Danio rerio Integrin beta (itgb1b)

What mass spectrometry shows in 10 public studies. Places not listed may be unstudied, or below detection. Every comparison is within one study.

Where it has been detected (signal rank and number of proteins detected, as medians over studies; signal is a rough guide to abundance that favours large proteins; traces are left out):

  gastrointestinal tract — no. 80 of 1700 (1 study)
  gut — no. 160 of 480 (1 study)
  ventricle — no. 1100 of 5000 (1 study)
  atrium — no. 1100 of 5300 (1 study)
  PAC2 cells — no. 1400 of 6400 (1 study)
  larval trunk — no. 2100 of 5700 (1 study)
  eye — no. 1600 of 2700 (1 study)
  larva — no. 2600 of 6000 (1 study)
  sperm — no. 2400 of 4700 (1 study)
  liver — no. 3200 of 5200 (1 study)

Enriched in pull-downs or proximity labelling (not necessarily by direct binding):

  fully decellularized vs native whole ventricles [ventricles of adult zebrafish hearts]: quantified only in fully decellularized (n=3)
  half-decellularized vs native whole ventricles [ventricles of adult zebrafish hearts]: quantified only in half decellularized (n=3)